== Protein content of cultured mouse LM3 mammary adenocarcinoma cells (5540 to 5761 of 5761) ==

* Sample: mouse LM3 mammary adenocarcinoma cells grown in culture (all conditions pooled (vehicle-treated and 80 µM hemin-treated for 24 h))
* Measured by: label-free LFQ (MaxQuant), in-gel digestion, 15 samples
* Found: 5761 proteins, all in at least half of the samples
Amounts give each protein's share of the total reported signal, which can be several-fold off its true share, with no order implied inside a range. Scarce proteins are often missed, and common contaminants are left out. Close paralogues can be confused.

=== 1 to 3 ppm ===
* 2310061I04Rik – RIKEN cDNA 2310061I04 gene
* Adck1 – AarF domain-containing protein kinase 1
* Afg1l – AFG1-like ATPase
* Ak1 – Adenylate kinase isoenzyme 1
* Aqp5 – Aquaporin-5
* Arl2bp – ADP-ribosylation factor-like protein 2-binding protein
* Asf1b – Histone chaperone ASF1B
* Atl1 – Atlastin-1
* Bbx – HMG box transcription factor BBX
* Casp1 – Caspase-1
* Casp2 – Caspase-2
* Ccdc90b – Coiled-coil domain-containing protein 90B, mitochondrial
* Crtap – Cartilage-associated protein
* Cyfip2 – Cytoplasmic FMR1-interacting protein 2
* Cyp4f13 – Cytochrome P450 CYP4F13
* Desi2 – Deubiquitinase DESI2
* Eif2ak3 – Eukaryotic translation initiation factor 2-alpha kinase 3
* Fbxl20 – F-box/LRR-repeat protein 20
* Gfod1 – Glucose-fructose oxidoreductase domain-containing protein 1
* Gorasp1 – Golgi reassembly-stacking protein 1
* Gpr108 – Protein GPR108
* Hexd – Hexosaminidase D
* Hykk – Hydroxylysine kinase
* Isg15 – Ubiquitin-like protein ISG15
* Itpr1 – Inositol 1,4,5-trisphosphate-gated calcium channel ITPR1
* Kctd5 – BTB/POZ domain-containing protein KCTD5
* Kdf1 – Keratinocyte differentiation factor 1
* Kif22 – Kinesin-like protein KIF22
* Lats1 – Serine/threonine-protein kinase LATS1
* Men1 – Menin
* Naaa – N-acylethanolamine-hydrolyzing acid amidase
* Nr2c2 – Nuclear receptor subfamily 2 group C member 2
* Osbpl10 – Oxysterol-binding protein-related protein 10
* Pde4dip – Myomegalin
* Rrm2b – Ribonucleoside-diphosphate reductase subunit M2 B
* Rrn3 – RNA polymerase I-specific transcription initiation factor RRN3
* Slc30a1 – Proton-coupled zinc antiporter SLC30A1
* Smpd1 – Sphingomyelin phosphodiesterase
* Tdp2 – Tyrosyl-DNA phosphodiesterase 2
* Tgoln1/Tgoln2 – Trans-Golgi network integral membrane protein 1
* Tmed8 – Protein TMED8
* Tmem115 – Transmembrane protein 115
* Tnip3 – TNFAIP3-interacting protein 3
* Tns2 – Tensin-2
* Tpst2 – Protein-tyrosine sulfotransferase 2
* Traf3ip2 – E3 ubiquitin ligase TRAF3IP2
* Ttc39c – Tetratricopeptide repeat protein 39C
* Uros – Uroporphyrinogen-III synthase
* Usp43 – Ubiquitin carboxyl-terminal hydrolase 43
* Wipf2 – WAS/WASL-interacting protein family member 2
* Wrap53 – Telomerase Cajal body protein 1
* Zbtb21 – Zinc finger and BTB domain containing 21
* Zc3h7a – Zinc finger CCCH type containing 7 A

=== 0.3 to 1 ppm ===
* Abcd4 – Lysosomal cobalamin transporter ABCD4
* Alg6 – Dolichyl pyrophosphate Man9GlcNAc2 alpha-1,3-glucosyltransferase
* Ankrd49 – Ankyrin repeat domain-containing protein 49
* Arfgef3 – Brefeldin A-inhibited guanine nucleotide-exchange protein 3
* Arid5b – AT-rich interactive domain-containing protein 5B
* Atg2a – Autophagy-related protein 2 homolog A
* Atp13a3 – Polyamine-transporting ATPase 13A3
* Atp5mc2/Atp5mc1/Atp5mc3 – ATP synthase F(0) complex subunit C2, mitochondrial
* Brpf1 – Peregrin
* Bud13 – BUD13 homolog
* Ccdc120 – Coiled-coil domain-containing protein 120
* Ccdc88a – Girdin
* Cdc42ep4 – Cdc42 effector protein 4
* Cdca8 – Borealin
* Cdk2ap1/Cdk2ap2 – Cyclin-dependent kinase 2-associated protein 1
* Cenpq – Centromere protein Q
* Chfr – E3 ubiquitin-protein ligase CHFR
* Ciz1 – CDKN1A interacting zinc finger protein 1
* Csad – Cysteine sulfinic acid decarboxylase
* Cyhr1 – Cysteine and histidine-rich protein 1
* Dhx32 – Putative pre-mRNA-splicing factor ATP-dependent RNA helicase DHX32
* Diaph3 – Protein diaphanous homolog 3
* Dnajc25 – DnaJ homolog subfamily C member 25
* Dop1a – Protein DOP1A
* Dop1b – Protein DOP1B
* Eef2kmt – Protein-lysine N-methyltransferase EEF2KMT
* Ell – RNA polymerase II elongation factor ELL
* Eola1 – Protein EOLA1
* Ercc2 – General transcription and DNA repair factor IIH helicase subunit XPD
* Ercc3 – General transcription and DNA repair factor IIH helicase/translocase subunit XPB
* Erich1 – Glutamate rich 1
* Esrra – Steroid hormone receptor ERR1
* Ext1 – Exostosin-1
* Extl2 – Exostosin-like 2
* Fam133b – Protein FAM133B
* Fancd2 – Fanconi anemia group D2 protein homolog
* Fbxl8 – F-box/LRR-repeat protein 8
* Fbxo30 – F-box only protein 30
* Fbxo38 – F-box only protein 38
* Fggy – FGGY carbohydrate kinase domain-containing protein
* Fhip2b – FHF complex subunit HOOK-interacting protein 2B
* Fiz1 – Flt3-interacting zinc finger protein 1
* Fyn – Tyrosine-protein kinase Fyn
* Galns – N-acetylgalactosamine-6-sulfatase
* Ggcx – Vitamin K-dependent gamma-carboxylase
* Gkap1 – G kinase-anchoring protein 1
* Gnaz – Guanine nucleotide-binding protein G(z) subunit alpha
* Gorab – RAB6-interacting golgin
* Gpatch1 – G patch domain-containing protein 1
* Gpatch2 – G patch domain-containing protein 2
* Gsdme – Gasdermin-E
* Gtpbp6 – Putative GTP-binding protein 6
* Haus1 – HAUS augmin-like complex subunit 1
* Heca – Hdc homolog, cell cycle regulator
* Helq – Helicase POLQ-like
* Hsd11b2 – 11-beta-hydroxysteroid dehydrogenase type 2
* Ica1 – Islet cell autoantigen 1
* Igf1r – Insulin-like growth factor 1 receptor
* Igtp – Immunity-related GTPase family M protein 3
* Kansl3 – KAT8 regulatory NSL complex subunit 3
* Kctd15 – BTB/POZ domain-containing protein KCTD15
* Kiaa2013 – Uncharacterized protein KIAA2013
* Kics2 – KICSTOR subunit 2
* Kif18b – Kinesin-like protein KIF18B
* Klf5 – Krueppel-like factor 5
* Lpin1 – Phosphatidate phosphatase LPIN1
* Lrrc8a – Volume-regulated anion channel subunit LRRC8A
* Mad2l1bp – MAD2L1-binding protein
* Map2k5 – Dual specificity mitogen-activated protein kinase kinase 5
* Med15 – Mediator of RNA polymerase II transcription subunit 15
* Med22 – Mediator of RNA polymerase II transcription subunit 22
* Miga2 – Mitoguardin 2
* Mms22l – Protein MMS22-like
* Mpnd – MPN domain-containing protein
* Mrs2 – Magnesium transporter MRS2 homolog, mitochondrial
* Mtcl2 – Microtubule cross-linking factor 2
* Mterf3 – Transcription termination factor 3, mitochondrial
* Mtf2 – Metal-response element-binding transcription factor 2
* Mtmr6 – Phosphatidylinositol-3,5-bisphosphate 3-phosphatase MTMR6
* N4bp2 – NEDD4-binding protein 2-like 2
* Nab1 – NGFI-A-binding protein 1
* Ncoa2 – Nuclear receptor coactivator 2
* Nek1 – Serine/threonine-protein kinase Nek1
* Nek4 – Serine/threonine-protein kinase Nek4
* Nhsl1 – NHS-like protein 1
* Nopchap1 – NOP protein chaperone 1
* Nprl3 – GATOR1 complex protein NPRL3
* Nr2c1 – Nuclear receptor subfamily 2 group C member 1
* Nsl1 – Kinetochore-associated protein NSL1 homolog
* Nudt4 – Diphosphoinositol polyphosphate phosphohydrolase 2
* Pank1 – Pantothenate kinase 1
* Pank2 – Pantothenate kinase 2, mitochondrial
* Pcmtd1 – Protein-L-isoaspartate O-methyltransferase domain-containing protein 1
* Pet100 – Protein PET100 homolog, mitochondrial
* Pgghg – Protein-glucosylgalactosylhydroxylysine glucosidase
* Pigb – GPI alpha-1,2-mannosyltransferase 3
* Pigo – GPI ethanolamine phosphate transferase 3, catalytic subunit
* Pikfyve – 1-phosphatidylinositol 3-phosphate 5-kinase
* Pla2g6 – 85/88 kDa calcium-independent phospholipase A2
* Pld1 – Phospholipase D1
* Plekha7 – Pleckstrin homology domain-containing family A member 7
* Pnpla7 – Patatin-like phospholipase domain-containing protein 7
* Polg2 – DNA polymerase subunit gamma-2
* Polr3e – DNA-directed RNA polymerase III subunit RPC5
* Proser1 – Proline and serine-rich protein 1
* Pwwp3a – PWWP domain-containing DNA repair factor 3A
* Rab27b – Ras-related protein Rab-27B
* Rab4a – Ras-related protein Rab-4A
* Rapgef1 – CRK SH3-binding GNRP
* Rasa2 – Ras GTPase-activating protein 2
* Rasal2 – RAS protein activator like 2
* Rgs12 – Regulator of G-protein signaling 12
* Rps6ka5 – Ribosomal protein S6 kinase alpha-5
* Rps6kc1 – Ribosomal protein S6 kinase delta-1
* Rpusd1 – RNA pseudouridylate synthase domain-containing protein 1
* Rpusd2 – Pseudouridylate synthase RPUSD2
* Rtf2 – Replication termination factor 2
* Rxra – Retinoic acid receptor RXR-alpha
* Scai – Protein SCAI
* Scrn3 – Secernin-3
* Sec14l1 – SEC14-like protein 1
* Sec22a – Vesicle-trafficking protein SEC22a
* Serpine1 – Plasminogen activator inhibitor 1
* Sh2b2 – SH2B adapter protein 2
* Shroom3 – Protein Shroom3
* Slc26a2 – Sulfate transporter
* Smim12 – Small integral membrane protein 12
* St3gal5 – Lactosylceramide alpha-2,3-sialyltransferase
* St7 – Suppressor of tumorigenicity 7 protein
* Stard5 – StAR-related lipid transfer protein 5
* Stk25 – Serine/threonine-protein kinase 25
* Strada – STE20-related kinase adapter protein alpha
* Sts – Steryl-sulfatase
* Sult2b1 – Sulfotransferase 2B1
* Szt2 – KICSTOR complex protein SZT2
* Taf1a – TATA box-binding protein-associated factor RNA polymerase I subunit A
* Taf1c – TATA box-binding protein-associated factor RNA polymerase I subunit C
* Tango6 – Transport and Golgi organization protein 6 homolog
* Tbc1d25 – TBC1 domain family member 25
* Tbc1d7 – TBC1 domain family member 7
* Tbck – TBC domain-containing protein kinase-like protein
* Tfap4 – Activator protein 4
* Tgfbrap1 – Transforming growth factor-beta receptor-associated protein 1
* Tlr2 – Toll-like receptor 2
* Tmbim6 – Bax inhibitor 1
* Tmf1 – TATA element modulatory factor
* Trappc2l – Trafficking protein particle complex subunit 2-like protein
* Tsc22d1 – TSC22 domain family protein 1
* Tsr3 – 18S rRNA aminocarboxypropyltransferase
* Ttc14 – Tetratricopeptide repeat protein 14
* Ttc19 – Tetratricopeptide repeat protein 19, mitochondrial
* Tysnd1 – Peroxisomal leader peptide-processing protease
* Ubr7 – Putative E3 ubiquitin-protein ligase UBR7
* Usb1 – U6 snRNA phosphodiesterase 1
* Usp38 – Ubiquitin carboxyl-terminal hydrolase 38
* Wdr47 – WD repeat-containing protein 47
* Wdtc1 – WD and tetratricopeptide repeats protein 1
* Wrn – Bifunctional 3'-5' exonuclease/ATP-dependent helicase WRN
* Xpo6 – Exportin-6
* Xylt2 – Xylosyltransferase 2
* Zhx1 – Zinc fingers and homeoboxes protein 1
* Zkscan1 – Zinc finger protein with KRAB and SCAN domains 1
* Znf106 – Zinc finger protein 106
* Znf771 – Zinc finger protein 771
* Znfx1 – NFX1-type zinc finger-containing protein 1

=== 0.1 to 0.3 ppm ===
* Edrf1 – Erythroid differentiation-related factor 1
* Pmf1 – Polyamine-modulated factor 1
* Ttc38 – Tetratricopeptide repeat protein 38

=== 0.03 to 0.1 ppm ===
* Fbxo6 – F-box only protein 6